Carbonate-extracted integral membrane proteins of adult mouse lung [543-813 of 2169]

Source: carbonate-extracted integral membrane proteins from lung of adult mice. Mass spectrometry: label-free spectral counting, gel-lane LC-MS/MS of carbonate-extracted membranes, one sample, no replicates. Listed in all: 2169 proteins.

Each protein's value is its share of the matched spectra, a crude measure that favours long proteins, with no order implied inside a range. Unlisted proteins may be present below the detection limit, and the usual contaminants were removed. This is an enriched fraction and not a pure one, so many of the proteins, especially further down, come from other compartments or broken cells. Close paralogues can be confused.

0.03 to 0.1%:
Gene	Description	Annotated in
Abcb6	ATP-binding cassette sub-family B member 6	cell membrane and mitochondrion
Abcg1	ATP-binding cassette sub-family G member 1	endoplasmic reticulum and Golgi
Abcg2	Broad substrate specificity ATP-binding cassette transporter ABCG2	cell membrane and apical cell membrane
Acaa1b	3-ketoacyl-CoA thiolase B, peroxisomal	peroxisome
Acadm	Medium-chain specific acyl-CoA dehydrogenase, mitochondrial	mitochondrion
Acap2	Arf-GAP with coiled-coil, ANK repeat and PH domain-containing protein 2	endosome membrane and cell membrane
Acox1	Peroxisomal acyl-coenzyme A oxidase 1	peroxisome
Acta1	Actin, alpha skeletal muscle	cytoplasm and cytoskeleton
Actr1a	Alpha-centractin	cytoplasm and cytoskeleton
Adgre5	Adhesion G protein-coupled receptor E5	cell membrane and secreted
Adpgk	ADP-dependent glucokinase	secreted
Agpat3	1-acyl-sn-glycerol-3-phosphate acyltransferase gamma	endoplasmic reticulum and nucleus
Agpat4	1-acyl-sn-glycerol-3-phosphate acyltransferase delta	endoplasmic reticulum
Akr1b1	Aldo-keto reductase family 1 member B1	cytoplasm
Alg2	Alpha-1,3/1,6-mannosyltransferase ALG2	endoplasmic reticulum
Ano1	Anoctamin-1	apical cell membrane and presynapse
Anxa4	Annexin A4	zymogen granule membrane
Aoc3	Amine oxidase [copper-containing] 3	cell membrane
Apoa4	Apolipoprotein A-IV	secreted
Apoh	Beta-2-glycoprotein 1	secreted
Arf3	ADP-ribosylation factor 3	Golgi and cytoplasm
Arhgap1	Rho GTPase-activating protein 1	cytoplasm
Arhgdia	Rho GDP-dissociation inhibitor 1	cytoplasm
Arl8b	ADP-ribosylation factor-like protein 8B	late endosome membrane and lysosome
Armc10	Armadillo repeat-containing protein 10	endoplasmic reticulum and mitochondrion
Arpc1b	Actin-related protein 2/3 complex subunit 1B	cytoplasm and cytoskeleton
Asah1	Acid ceramidase	lysosome and secreted
Atad1	Outer mitochondrial transmembrane helix translocase	mitochondrion and peroxisome
Atp1b1	Sodium/potassium-transporting ATPase subunit beta-1	cell membrane and apical cell membrane
Atp5mg	ATP synthase F(0) complex subunit g, mitochondrial	mitochondrion
B4galnt1	Beta-1,4 N-acetylgalactosaminyltransferase 1	Golgi
Bcap29	B-cell receptor-associated protein 29	endoplasmic reticulum
Bcs1l	Mitochondrial chaperone BCS1	mitochondrion
Bgn	Biglycan	secreted and extracellular space
Bmpr2	Bone morphogenetic protein receptor type-2	cell membrane
Bsg	Basigin	cell membrane and photoreceptor inner segment
Bst1	ADP-ribosyl cyclase/cyclic ADP-ribose hydrolase 2	cell membrane
C5	Complement C5	secreted and target cell membrane
Cadm1	Cell adhesion molecule 1	cell membrane and synaptic cell membrane
Calm1	Calmodulin-1	cytoplasm and cytoskeleton
Cav2	Caveolin-2	nucleus and cytoplasm
Ccdc90b	Coiled-coil domain-containing protein 90B, mitochondrial	mitochondrion
Cct5	T-complex protein 1 subunit epsilon	cytoplasm and cytoskeleton
Cct8	T-complex protein 1 subunit theta	cytoplasm and cytoskeleton
Cd200	OX-2 membrane glycoprotein	cell membrane
Cd34	Hematopoietic progenitor cell antigen CD34	membrane
Cd74	H-2 class II histocompatibility antigen gamma chain	late endosome and lysosome
Cd93	Complement component C1q receptor	cell membrane
Cdh13	Cadherin-13	cell membrane and cytoplasm
Cds2	Phosphatidate cytidylyltransferase 2	endoplasmic reticulum
Cers2	Ceramide synthase 2	endoplasmic reticulum
Cfl1	Cofilin-1	nucleus and cytoplasm
Chil3	Chitinase-like protein 3	secreted and rough endoplasmic reticulum lumen
Cisd1	CDGSH iron-sulfur domain-containing protein 1	mitochondrion
Ckmt2	Creatine kinase S-type, mitochondrial	mitochondrion
Clptm1	Putative lipid scramblase CLPTM1	membrane
Clu	Clusterin	secreted and nucleus
Comt	Catechol O-methyltransferase	cytoplasm and cell membrane
Copa	Coatomer subunit alpha	cytoplasm and Golgi
Copb1	Coatomer subunit beta	cytoplasm and Golgi
Copb2	Coatomer subunit beta'	cytoplasm and cytosol
Coro1a	Coronin-1A	cytoplasm and cytoskeleton
Cox6a1	Cytochrome c oxidase subunit 6A1, mitochondrial	mitochondrion
Cox6b1	Cytochrome c oxidase subunit 6B1	mitochondrion
Cox6c	Cytochrome c oxidase subunit 6C	mitochondrion
Cpd	Carboxypeptidase D	cell membrane
Cpm	Carboxypeptidase M	cell membrane
Cpt2	Carnitine O-palmitoyltransferase 2, mitochondrial	mitochondrion
Cr1l	Complement component receptor 1-like protein	membrane
Crip2	Cysteine-rich protein 2	
Cs	Citrate synthase, mitochondrial	mitochondrion
Cxadr	Coxsackievirus and adenovirus receptor homolog	cell membrane and basolateral cell membrane
Cyb5b	Cytochrome b5 type B	mitochondrion
Cyfip1	Cytoplasmic FMR1-interacting protein 1	cytoplasm and perinuclear region
Cyp4v2	Cytochrome P450 4V2	endoplasmic reticulum
Dars1	Aspartate--tRNA ligase, cytoplasmic	cytoplasm
Des	Desmin	cytoplasm and myofibril
Dhodh	Dihydroorotate dehydrogenase (quinone), mitochondrial	mitochondrion
Dhrs1	Dehydrogenase/reductase SDR family member 1	endoplasmic reticulum
Dhrs7b	Dehydrogenase/reductase SDR family member 7B	endoplasmic reticulum
Diaph1	Protein diaphanous homolog 1	cell membrane and cell projection
Dld	Dihydrolipoyl dehydrogenase, mitochondrial	mitochondrion and nucleus
Dnm2	Dynamin-2	cytoplasm and cytoskeleton
Dock9	Dedicator of cytokinesis protein 9	endomembrane system
Eci1	Enoyl-CoA delta isomerase 1, mitochondrial	mitochondrion
Eef1g	Elongation factor 1-gamma	
Efr3a	Protein EFR3 homolog A	cell membrane and cytoplasm
Eif4a1	Eukaryotic initiation factor 4A-I	cytoplasm and perinuclear region
Elapor1	Endosome/lysosome-associated apoptosis and autophagy regulator 1	cell membrane and late endosome membrane
Elmo1	Engulfment and cell motility protein 1	cytoplasm and cell membrane
Emd	Emerin	nucleus
Emp2	Epithelial membrane protein 2	Golgi and cell membrane
Endod1	Endonuclease domain-containing 1 protein	secreted
Entpd2	Ectonucleoside triphosphate diphosphohydrolase 2	cell membrane
Epb41l3	Band 4.1-like protein 3	cytoplasm and cytoskeleton
Ermp1	Endoplasmic reticulum metallopeptidase 1	endoplasmic reticulum
Erp44	Endoplasmic reticulum resident protein 44	endoplasmic reticulum
Esam	Endothelial cell-selective adhesion molecule	cell junction and adherens junction
F11r	Junctional adhesion molecule A	cell junction and tight junction
Faah	Fatty-acid amide hydrolase 1	endoplasmic reticulum and Golgi
Farp1	FERM, ARHGEF and pleckstrin domain-containing protein 1	cell membrane and synapse
Fbn1	Fibrillin-1	secreted and extracellular space
Fgr	Tyrosine-protein kinase Fgr	cell membrane and cell projection
Fh	Fumarate hydratase, mitochondrial	mitochondrion and cytoplasm
Fmo5	Flavin-containing monooxygenase 5	microsome membrane and endoplasmic reticulum
G6pdx	Glucose-6-phosphate 1-dehydrogenase X	cytoplasm and cytosol
Galnt2	Polypeptide N-acetylgalactosaminyltransferase 2	Golgi and secreted
Gde1	Glycerophosphodiester phosphodiesterase 1	cell membrane and cytoplasmic vesicle membrane
Ggcx	Vitamin K-dependent gamma-carboxylase	endoplasmic reticulum
Gnai3	Guanine nucleotide-binding protein G(i) subunit alpha-3	cytoplasm and cell membrane
Golim4	Golgi integral membrane protein 4	Golgi and endosome membrane
Gp1ba	Platelet glycoprotein Ib alpha chain	membrane
Gp5	Platelet glycoprotein V	membrane
Gpam	Glycerol-3-phosphate acyltransferase 1, mitochondrial	mitochondrion
Gpx1	Glutathione peroxidase 1	cytoplasm and mitochondrion
Gucy1a1	Guanylate cyclase soluble subunit alpha-1	cytoplasm
Gucy1b1	Guanylate cyclase soluble subunit beta-1	cytoplasm
H6pd	GDH/6PGL endoplasmic bifunctional protein	endoplasmic reticulum
Hadh	Hydroxyacyl-coenzyme A dehydrogenase, mitochondrial	mitochondrion and nucleus
Hm13	Signal peptide peptidase	endoplasmic reticulum and membrane
Hpx	Hemopexin	secreted
Hsd17b10	3-hydroxyacyl-CoA dehydrogenase type-2	mitochondrion
Hspa1b	Heat shock 70 kDa protein 1B	cytoplasm and cytoskeleton
Hspb1	Heat shock protein beta-1	cytoplasm and nucleus
Hyou1	Hypoxia up-regulated protein 1	endoplasmic reticulum
Icam2	Intercellular adhesion molecule 2	membrane and cell projection
Igf2r	Cation-independent mannose-6-phosphate receptor	Golgi and endosome membrane
Ighm	Immunoglobulin heavy constant mu	secreted and cell membrane
Igtp	Immunity-related GTPase family M protein 3	endoplasmic reticulum and cytoplasmic vesicle membrane
Ilvbl	2-hydroxyacyl-CoA lyase 2	endoplasmic reticulum
Irgm1	Immunity-related GTPase family M protein 1	Golgi and cell membrane
Itgb2l	Integrin beta-2-like protein	cell membrane
Itpr3	Inositol 1,4,5-trisphosphate-gated calcium channel ITPR3	endoplasmic reticulum and cytoplasmic vesicle
Ivd	Isovaleryl-CoA dehydrogenase, mitochondrial	mitochondrion
Jak1	Tyrosine-protein kinase JAK1	endomembrane system
Kank2	KN motif and ankyrin repeat domain-containing protein 2	cytoplasm and mitochondrion
Kdsr	3-ketodihydrosphingosine reductase	endoplasmic reticulum
Kpnb1	Importin subunit beta-1	cytoplasm and nucleus
Lactb	Serine beta-lactamase-like protein LACTB, mitochondrial	mitochondrion
Lims1	LIM and senescent cell antigen-like-containing domain protein 1	cell junction and focal adhesion
Lipe	Hormone-sensitive lipase	cell membrane and membrane
Lrrc8c	Volume-regulated anion channel subunit LRRC8C	cell membrane and endoplasmic reticulum
Lss	Lanosterol synthase	endoplasmic reticulum
Lta4h	Leukotriene A-4 hydrolase	cytoplasm
M6pr	Cation-dependent mannose-6-phosphate receptor	lysosome
Macf1	Microtubule-actin cross-linking factor 1, isoforms 1/2/3/4	cytoplasm and cytoskeleton
Mavs	Mitochondrial antiviral-signaling protein	mitochondrion and peroxisome
Mccc2	Methylcrotonoyl-CoA carboxylase beta chain, mitochondrial	mitochondrion
Mdh1	Malate dehydrogenase, cytoplasmic	cytoplasm and cytosol
Mfge8	Lactadherin	membrane and secreted
Mia2	Melanoma inhibitory activity protein 2	endoplasmic reticulum
Micu1	Calcium uptake protein 1, mitochondrial	mitochondrion
Mospd2	Motile sperm domain-containing protein 2	endoplasmic reticulum
Mpc2	Mitochondrial pyruvate carrier 2	mitochondrion
Mrc2	C-type mannose receptor 2	membrane
Mtnd4	NADH-ubiquinone oxidoreductase chain 4	mitochondrion
Mtx1	Metaxin-1	mitochondrion
Myadm	Myeloid-associated differentiation marker	membrane
Myh6	Myosin-6	cytoplasm and myofibril
Myo6	Unconventional myosin-VI	Golgi and nucleus
Myzap	Myocardial zonula adherens protein	cytoplasm and cytoskeleton
Nckap1	Nck-associated protein 1	cell membrane and cell projection
Ndufa13	NADH dehydrogenase [ubiquinone] 1 alpha subcomplex subunit 13	mitochondrion and nucleus
Ndufb10	NADH dehydrogenase [ubiquinone] 1 beta subcomplex subunit 10	mitochondrion
Ndufb9	NADH dehydrogenase [ubiquinone] 1 beta subcomplex subunit 9	mitochondrion
Ndufs8	NADH dehydrogenase [ubiquinone] iron-sulfur protein 8, mitochondrial	mitochondrion
Niban1	Protein Niban 1	cytoplasm and membrane
Nme2	Nucleoside diphosphate kinase B	cytoplasm and cell projection
Npc1	NPC intracellular cholesterol transporter 1	late endosome membrane and lysosome
Npnt	Nephronectin	secreted and extracellular space
Nptn	Neuroplastin	cell membrane and postsynaptic density
Odr4	Protein odr-4 homolog	membrane
Osbp	Oxysterol-binding protein 1	cytoplasm and cytosol
Osbpl8	Oxysterol-binding protein-related protein 8	endoplasmic reticulum and nucleus
Parva	Alpha-parvin	cell junction and focal adhesion
Patj	InaD-like protein	cell junction and tight junction
Pcca	Propionyl-CoA carboxylase alpha chain, mitochondrial	mitochondrion
Pdha1	Pyruvate dehydrogenase E1 component subunit alpha, somatic form, mitochondrial	mitochondrion
Pdhb	Pyruvate dehydrogenase E1 component subunit beta, mitochondrial	mitochondrion
Pex14	Peroxisomal membrane protein PEX14	peroxisome
Pfn1	Profilin-1	cytoplasm and cytoskeleton
Pgap1	GPI inositol-deacylase	endoplasmic reticulum
Pgk1	Phosphoglycerate kinase 1	cytoplasm and cytosol
Pgrmc2	Membrane-associated progesterone receptor component 2	membrane and nucleus
Pgs1	CDP-diacylglycerol--glycerol-3-phosphate 3-phosphatidyltransferase, mitochondrial	mitochondrion
Pi4k2a	Phosphatidylinositol 4-kinase type 2-alpha	Golgi and membrane raft
Pigt	GPI-anchor transamidase component PIGT	endoplasmic reticulum
Plpp3	Phospholipid phosphatase 3	cell membrane and basolateral cell membrane
Pon2	Serum paraoxonase/arylesterase 2	membrane
Ppia	Peptidyl-prolyl cis-trans isomerase A	cytoplasm and secreted
Prdx2	Peroxiredoxin-2	cytoplasm
Prkar2a	cAMP-dependent protein kinase type II-alpha regulatory subunit	cytoplasm and cell membrane
Prkcd	Protein kinase C delta type	cytoplasm and perinuclear region
Prodh	Proline dehydrogenase 1, mitochondrial	mitochondrion
Prxl2a	Peroxiredoxin-like 2A	cytoplasm and secreted
Ptpn1	Tyrosine-protein phosphatase non-receptor type 1	endoplasmic reticulum
Ptpra	Receptor-type tyrosine-protein phosphatase alpha	cell membrane and cell junction
Rab10	Ras-related protein Rab-10	cytoplasmic vesicle membrane and Golgi
Rab12	Ras-related protein Rab-12	recycling endosome membrane and lysosome
Rab18	Ras-related protein Rab-18	endoplasmic reticulum and Golgi
Rab21	Ras-related protein Rab-21	endoplasmic reticulum and Golgi
Rab27a	Ras-related protein Rab-27A	membrane and melanosome
Rab5b	Ras-related protein Rab-5B	cell membrane and early endosome membrane
Rai14	Ankycorbin	cytoplasm and cytoskeleton
Rdh11	Retinol dehydrogenase 11	endoplasmic reticulum
Reck	Reversion-inducing cysteine-rich protein with Kazal motifs	cell membrane
Rftn1	Raftlin	cell membrane and cytoplasm
Rp2	Protein XRP2	cell membrane and cell projection
Rpl10	Large ribosomal subunit protein uL16	cytoplasm
Rpl13	Large ribosomal subunit protein eL13	cytoplasm
Rpl28	Large ribosomal subunit protein eL28	cytoplasm
Rpl6	Large ribosomal subunit protein eL6	cytoplasm and cytosol
Rpl7a	Large ribosomal subunit protein eL8	cytoplasm
Rps4x	Small ribosomal subunit protein eS4	cytoplasm and nucleus
Rsu1	Ras suppressor protein 1	
Samhd1	Deoxynucleoside triphosphate triphosphohydrolase SAMHD1	nucleus and chromosome
Scamp1	Secretory carrier-associated membrane protein 1	Golgi and recycling endosome membrane
Scamp3	Secretory carrier-associated membrane protein 3	membrane
Sccpdh	Saccharopine dehydrogenase-like oxidoreductase	
Scp2	Sterol carrier protein 2	cytoplasm and peroxisome
Sdhb	Succinate dehydrogenase [ubiquinone] iron-sulfur subunit, mitochondrial	mitochondrion
Sec11a	Signal peptidase complex catalytic subunit SEC11A	endoplasmic reticulum
Sec63	Translocation protein SEC63 homolog	endoplasmic reticulum
Sel1l	Protein sel-1 homolog 1	endoplasmic reticulum
Septin11	Septin-11	cytoplasm and cytoskeleton
Septin2	Septin-2	cytoplasm and cytoskeleton
Serpinb6	Serpin B6	cytoplasm
Sfxn2	Sideroflexin-2	mitochondrion
Sh3glb1	Endophilin-B1	cytoplasm and Golgi
Slc12a7	Solute carrier family 12 member 7	cell membrane
Slc25a51	Mitochondrial nicotinamide adenine dinucleotide transporter SLC25A51	mitochondrion
Slc27a1	Long-chain fatty acid transport protein 1	cell membrane and mitochondrion
Slc27a4	Long-chain fatty acid transport protein 4	endoplasmic reticulum
Slc2a3	Solute carrier family 2, facilitated glucose transporter member 3	cell membrane and perikaryon
Slc43a1	Large neutral amino acids transporter small subunit 3	cell membrane and apical cell membrane
Snd1	Staphylococcal nuclease domain-containing protein 1	cytoplasm and nucleus
Soat1	Sterol O-acyltransferase 1	endoplasmic reticulum
Sort1	Sortilin	Golgi and endosome membrane
Spcs2	Signal peptidase complex subunit 2	endoplasmic reticulum
Sptlc1	Serine palmitoyltransferase 1	endoplasmic reticulum
Src	Proto-oncogene tyrosine-protein kinase Src	cell membrane and mitochondrion
Stat3	Signal transducer and activator of transcription 3	cytoplasm and nucleus
Stx12	Syntaxin-12	endosome membrane and Golgi
Stx4	Syntaxin-4	cell membrane and cell projection
Stx7	Syntaxin-7	early endosome membrane
Stxbp3	Syntaxin-binding protein 3	cytoplasm and cytosol
Sun2	SUN domain-containing protein 2	nucleus and endosome membrane
Surf4	Surfeit locus protein 4	endoplasmic reticulum and Golgi
Tagln2	Transgelin-2	
Tapt1	Transmembrane anterior posterior transformation protein 1	cytoplasm and cytoskeleton
Thbd	Thrombomodulin	membrane
Thbs1	Thrombospondin-1	secreted and cell surface
Timm50	Mitochondrial import inner membrane translocase subunit TIM50	mitochondrion
Tinagl1	Tubulointerstitial nephritis antigen-like	secreted
Tjp2	Tight junction protein 2	cell junction and adherens junction
Tm9sf3	Transmembrane 9 superfamily member 3	membrane
Tm9sf4	Transmembrane 9 superfamily member 4	membrane and Golgi
Tmed2	Transmembrane emp24 domain-containing protein 2	cytoplasmic vesicle membrane and cytoplasmic vesicle
Tmed7	Transmembrane emp24 domain-containing protein 7	
Tns2	Tensin-2	cell junction and focal adhesion
Trpv2	Transient receptor potential cation channel subfamily V member 2	cell membrane and cytoplasm
Tufm	Elongation factor Tu, mitochondrial	mitochondrion
Uqcrq	Cytochrome b-c1 complex subunit 8	mitochondrion
Vapb	Vesicle-associated membrane protein-associated protein B	endoplasmic reticulum
Vps45	Vacuolar protein sorting-associated protein 45	Golgi and endosome membrane
Vwa5a	von Willebrand factor A domain-containing protein 5A	
Yes1	Tyrosine-protein kinase Yes	cell membrane and cytoplasm
Yme1l1	ATP-dependent zinc metalloprotease YME1L1	mitochondrion
Ywhab	14-3-3 protein beta/alpha	cytoplasm and melanosome
Ywhae	14-3-3 protein epsilon	nucleus and cytoplasm
Ywhah	14-3-3 protein eta	cytoplasm